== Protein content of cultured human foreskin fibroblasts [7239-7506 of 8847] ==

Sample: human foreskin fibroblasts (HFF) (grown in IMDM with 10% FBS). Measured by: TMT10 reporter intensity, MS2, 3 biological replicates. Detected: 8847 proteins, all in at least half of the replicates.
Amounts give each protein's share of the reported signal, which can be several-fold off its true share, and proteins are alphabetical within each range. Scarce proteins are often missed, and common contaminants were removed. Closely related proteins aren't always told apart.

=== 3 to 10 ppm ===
A0A2R8Y611; Mitochondrial potassium channel ATP-binding subunit (ABCB8); ATP-binding cassette sub-family C member 3 (ABCC3); Acetylcholinesterase (ACHE); Probable inactive tRNA-specific adenosine deaminase-like protein 3 (ADAT3); Latrophilin-3 (ADGRL3); Apoptosis-enhancing nuclease (AEN); Aryl hydrocarbon receptor (AHR); Anaphase-promoting complex subunit 16 (ANAPC16); Angiopoietin-1 (ANGPT1); AP-5 complex subunit beta-1 (AP5B1); Amyloid beta A4 precursor protein-binding family B member 1-interacting protein (APBB1IP); Rho GTPase-activating protein 42 (ARHGAP42); Rho guanine nucleotide exchange factor 4 (ARHGEF4).
Arf-GAP with SH3 domain, ANK repeat and PH domain-containing protein 3 (ASAP3); Ankyrin repeat and SOCS box protein 6 (ASB6); Isoaspartyl peptidase/L-asparaginase (ASRGL1); Beclin 1-associated autophagy-related key regulator (ATG14); Polyamine-transporting ATPase 13A2 (ATP13A2); ATP synthase F(0) complex subunit j, mitochondrial (ATP5MJ); ATP synthase mitochondrial F1 complex assembly factor 2 (ATPAF2); Ataxin-1-like (ATXN1L); Beta-1,3-glucosyltransferase (B3GLCT); Bcl2-associated agonist of cell death (BAD); BET1 homolog (BET1); Biogenesis of lysosome-related organelles complex 1 subunit 3 (BLOC1S3); Fanconi anemia group J protein (BRIP1); BTB/POZ domain-containing protein 9 (BTBD9).
UPF0489 protein C5orf22 (C5orf22); UPF0461 protein C5orf24 (C5orf24); Carbonic anhydrase 5B, mitochondrial (CA5B); Caspase recruitment domain-containing protein 10 (CARD10); CARS; Caspase-10 (CASP10); Cadherin EGF LAG seven-pass G-type receptor 1 (CELSR1); Centromere protein M (CENPM); Liver carboxylesterase 1 (CES1); Cytosolic iron-sulfur assembly component 2A (CIAO2A); C-type lectin domain family 11 member A (CLEC11A); Dual specificity protein kinase CLK2 (CLK2); Clusterin-associated protein 1 (CLUAP1); Nuclear envelope phosphatase-regulatory subunit 1 (CNEP1R1).
Metal transporter CNNM3 (CNNM3); Cytochrome c oxidase assembly protein COX11, mitochondrial (COX11); Carboxypeptidase M (CPM); Ceramide-1-phosphate transfer protein (CPTP); D-ribitol-5-phosphate cytidylyltransferase (CRPPA); CREB-regulated transcription coactivator 3 (CRTC3); Cryptochrome-1 (CRY1); Granulocyte-macrophage colony-stimulating factor receptor subunit alpha (CSF2RA); CXXC-type zinc finger protein 5 (CXXC5); Dapper homolog 1 (DACT1); DDB1- and CUL4-associated factor 15 (DCAF15); Diacylglycerol O-acyltransferase 1 (DGAT1); DmX-like protein 2 (DMXL2); Dynein axonemal heavy chain 14 (DNAH14).
DNL-type zinc finger protein (DNLZ); Dedicator of cytokinesis 9 (DOCK9); Protein DOP1A (DOP1A); Protein dpy-30 homolog (DPY30); tRNA-dihydrouridine(16/17) synthase [NAD(P)(+)]-like (DUS1L); RNA/RNP complex-1-interacting phosphatase (DUSP11); Cytoplasmic dynein 2 intermediate chain 1 (DYNC2I1); EGF-containing fibulin-like extracellular matrix protein 2 (EFEMP2); Eukaryotic translation initiation factor 5A-2 (EIF5A2); ELAV-like protein 2 (ELAVL2/ELAVL4); Engulfment and cell motility protein 3 (ELMO3); Cytosolic endo-beta-N-acetylglucosaminidase (ENGASE); Ectonucleoside triphosphate diphosphohydrolase 6 (ENTPD6); Ena/VASP-like protein (EVL).
Protein FAM117B (FAM117B); Fanconi anemia group A protein (FANCA); Fibrillin-3 (FBN3); F-box/WD repeat-containing protein 5 (FBXW5); Forkhead box protein P4 (FOXP4); Lysophospholipase D GDPD1 (GDPD1); GDP-D-glucose phosphorylase 1 (GDPGP1); Glutathione hydrolase 7 (GGT7); Glycoprotein integral membrane protein 1 (GINM1); Transcriptional activator GLI3 (GLI3); Glutaredoxin-1 (GLRX); GMP reductase 1 (GMPR); EKC/KEOPS complex subunit GON7 (GON7); Golgi reassembly-stacking protein 1 (GORASP1).
Glypican-3 (GPC3); GRAM domain-containing protein 4 (GRAMD4); Gastrin-releasing peptide receptor (GRPR); General transcription factor IIH subunit 3 (GTF2H3); Putative histone H2B type 2-D (H2BC19P/H2BC20P); Protein HEG homolog 1 (HEG1); Homocysteine-responsive endoplasmic reticulum-resident ubiquitin-like domain member 1 protein (HERPUD1); HLA class I histocompatibility antigen, alpha chain E (HLA-E); Homeobox-containing protein 1 (HMBOX1); Homer protein homolog 2 (HOMER2); 11-beta-hydroxysteroid dehydrogenase type 2 (HSD11B2); Islet cell autoantigen 1 (ICA1); Islet cell autoantigen 1-like protein (ICA1L); Interferon-related developmental regulator 2 (IFRD2).
Intraflagellar transport protein 70B (IFT70B/IFT70A); Innate immunity activator protein (INAVA); Inhibitor of growth protein 3 (ING3); Insulin gene enhancer protein ISL-1 (ISL1/ISL2); Isochorismatase domain-containing protein 2 (ISOC2); Juxtaposed with another zinc finger protein 1 (JAZF1); Histone acetyltransferase KAT2A (KAT2A); Kelch repeat and BTB domain-containing protein 11 (KBTBD11); BTB/POZ domain-containing protein KCTD18 (KCTD18); BTB/POZ domain-containing protein KCTD2 (KCTD2); Keratinocyte differentiation factor 1 (KDF1); Protein TALPID3 (KIAA0586); Kelch-like protein 22 (KLHL22); Kelch-like protein 3 (KLHL3).
Lysosomal-associated transmembrane protein 4B (LAPTM4B); LHFPL tetraspan subfamily member 2 protein (LHFPL2); LIM domain kinase 1 (LIMK1); Protein lin-37 homolog (LIN37); Protein lin-9 homolog (LIN9); Lysosomal cobalamin transport escort protein LMBD1 (LMBRD1); Glycoprotein endo-alpha-1,2-mannosidase (MANEA); Meiosis regulator and mRNA stability factor 1 (MARF1); Methyl-CpG-binding domain protein 2 (MBD2); Mediator of RNA polymerase II transcription subunit 13 (MED13); Mediator of RNA polymerase II transcription subunit 19 (MED19); Mesoderm-specific transcript homolog protein (MEST); Ribosome assembly protein METTL17, mitochondrial (METTL17); tRNA N(3)-cytidine methyltransferase METTL2A (METTL2A).
tRNA N(3)-cytidine methyltransferase METTL8, mitochondrial (METTL8); MICAL-like protein 2 (MICALL2); Mitochondrial dynamics protein MID49 (MIEF2); Methylmalonic aciduria type A protein, mitochondrial (MMAA); Multimerin-1 (MMRN1); Protein MMS22-like (MMS22L); Mannose-P-dolichol utilization defect 1 protein (MPDU1); Large ribosomal subunit protein bL32m (MRPL32); Microtubule cross-linking factor 3 (MTCL3); Mitochondrial fission regulator 2 (MTFR2); Metaxin-3 (MTX3); N-myc proto-oncogene protein (MYCN); N-alpha-acetyltransferase 40 (NAA40); Neurobeachin (NBEA).
NADH dehydrogenase [ubiquinone] 1 alpha subcomplex subunit 3 (NDUFA3); NADH dehydrogenase [ubiquinone] flavoprotein 3, mitochondrial (NDUFV3); Nuclear factor 1 X-type (NFIX); Atrial natriuretic peptide receptor 2 (NPR2); Oligophrenin-1 (OPHN1); Protein kinase C and casein kinase substrate in neurons protein 1 (PACSIN1); Polyadenylate-binding protein-interacting protein 2 (PAIP2); Protocadherin beta-2 (PCDHB2); Phosphatidylcholine transfer protein (PCTP); PHD finger protein 12 (PHF12); Pleckstrin homology-like domain family B member 3 (PHLDB3); Phosphatidylinositol 4,5-bisphosphate 3-kinase catalytic subunit delta isoform (PIK3CD); Membrane-associated phosphatidylinositol transfer protein 2 (PITPNM2); Extracellular tyrosine-protein kinase PKDCC (PKDCC).
Serine/threonine-protein kinase N3 (PKN3); 1-phosphatidylinositol 4,5-bisphosphate phosphodiesterase delta-3 (PLCD3); PI-PLC X domain-containing protein 1 (PLCXD1); Pleckstrin homology domain-containing family B member 2 (PLEKHB2); Pleckstrin homology domain-containing family G member 4B (PLEKHG4B); Patatin-like phospholipase domain-containing protein 4 (PNPLA4); DNA polymerase epsilon subunit 2 (POLE2); DNA-directed RNA polymerases I, II, and III subunit RPABC4 (POLR2K); Nuclear envelope pore membrane protein POM 121 (POM121); Protein phosphatase 1E (PPM1E); Protein phosphatase 1 regulatory subunit 37 (PPP1R37); Protein phosphatase 1 regulatory subunit 3B (PPP1R3B); 5'-AMP-activated protein kinase catalytic subunit alpha-2 (PRKAA2); Protein kinase C zeta type (PRKCZ).
Protein arginine N-methyltransferase 9 (PRMT9); Peptidyl-tRNA hydrolase (PTRH1); Rab11 family-interacting protein 2 (RAB11FIP2); Ras-related protein Rab-33A (RAB33A); Ras-related protein Rab-39B (RAB39B); RPA-related protein RADX (RADX); Retinoic acid-induced protein 1 (RAI1); Ras GTPase-activating protein 4 (RASA4/RASA4B); Roquin-2 (RC3H2); Reticulophagy regulator 2 (RETREG2); Zinc finger protein Rlf (RLF); E3 ubiquitin-protein ligase RNF13 (RNF13); E3 ubiquitin-protein ligase RNF138 (RNF138); E3 ubiquitin-protein ligase RNF185 (RNF185).
E3 ubiquitin-protein ligase RNF5 (RNF5); RING-box protein 2 (RNF7); RUN domain-containing protein 1 (RUNDC1); Sal-like protein 3 (SALL3); Specifically androgen-regulated gene protein (SARG); NAD(+) hydrolase SARM1 (SARM1); Thialysine N-epsilon-acetyltransferase (SAT2); Protein SCAI (SCAI); Schwannomin-interacting protein 1 (SCHIP1/IQCJ-SCHIP1); Syndecan-3 (SDC3); Semaphorin-3C (SEMA3C); Semaphorin-4B (SEMA4B); Serine incorporator 5 (SERINC5); Single Ig IL-1-related receptor (SIGIRR).
Spindle and kinetochore-associated protein 2 (SKA2); Ski-like protein (SKIL); Monocarboxylate transporter 10 (SLC16A10); Thiamine transporter 1 (SLC19A2); Excitatory amino acid transporter 3 (SLC1A1); Mitochondrial glutathione transporter SLC25A40 (SLC25A40); Sodium- and chloride-dependent taurine transporter (SLC6A6); Schlafen family member 13 (SLFN13); Structural maintenance of chromosomes protein 1B (SMC1B); Synaptosomal-associated protein 47 (SNAP47); U11/U12 small nuclear ribonucleoprotein 48 kDa protein (SNRNP48); Son of sevenless homolog 2 (SOS2); SPARC-like protein 1 (SPARCL1); Spindlin-2B (SPIN2B/SPIN2A).
Protein spire homolog 1 (SPIRE1); Protein spinster homolog 1 (SPNS1); Osteopontin (SPP1); Signal peptide peptidase-like 2B (SPPL2B); Protein phosphatase Slingshot homolog 2 (SSH2); Receptor for retinol uptake STRA6 (STRA6); Rho GTPase-activating protein SYDE2 (SYDE2); TGF-beta-activated kinase 1 and MAP3K7-binding protein 3 (TAB3); Tapasin (TAPBP); Transcription elongation factor A protein-like 2 (TCEAL2); Transcription elongation factor A protein-like 7 (TCEAL7); Tectonic-3 (TCTN3); Tudor and KH domain-containing protein (TDRKH); Transcriptional enhancer factor TEF-4 (TEAD2).
Protein THEMIS2 (THEMIS2); Transmembrane protein 132A (TMEM132A); Transmembrane protein 160 (TMEM160); Protein O-mannosyl-transferase TMEM260 (TMEM260); DGAT1/2-independent enzyme synthesizing storage lipids (TMEM68); Sigma intracellular receptor 2 (TMEM97); Tropomodulin-1 (TMOD1); Activated CDC42 kinase 1 (TNK2); Trafficking kinesin-binding protein 1 (TRAK1); tRNA (cytosine(38)-C(5))-methyltransferase (TRDMT1); tRNA dimethylallyltransferase (TRIT1); tRNA-splicing endonuclease subunit Sen54 (TSEN54); Tetraspanin-15 (TSPAN15); Tetratricopeptide repeat protein 39B (TTC39B).
Tubulin--tyrosine ligase (TTL); Tubby-related protein 3 (TULP3); Tyrosine-protein kinase receptor TYRO3 (TYRO3); tRNA wybutosine-synthesizing protein 3 homolog (TYW3); E3 ubiquitin-protein ligase E3D (UBE3D); UBX domain-containing protein 2A (UBXN2A); USP6 N-terminal-like protein (USP6NL); Uronyl 2-sulfotransferase (UST); UV-stimulated scaffold protein A (UVSSA); Transcription cofactor vestigial-like protein 1 (VGLL1); WD repeat-containing protein 53 (WDR53); Protein Wnt-11 (WNT11); Xin actin-binding repeat-containing protein 2 (XIRP2); Protein YIPF6 (YIPF6).
Palmitoyltransferase ZDHHC18 (ZDHHC18); Zinc finger protein 82 homolog (ZFP82); Zinc finger protein 114 (ZNF114); Zinc finger protein 121 (ZNF121); Zinc finger protein 219 (ZNF219); Zinc finger protein 385A (ZNF385A); Zinc finger protein 552 (ZNF552); Zinc finger protein 620 (ZNF620); Zinc finger protein 629 (ZNF629); Zinc finger protein 646 (ZNF646); Zinc finger protein 668 (ZNF668); Zinc finger protein 696 (ZNF696); Zinc finger protein 740 (ZNF740); Zinc finger protein 845 (ZNF845).
E3 ubiquitin-protein ligase ZNRF2 (ZNRF2); Zinc finger and SCAN domain-containing protein 21 (ZSCAN21).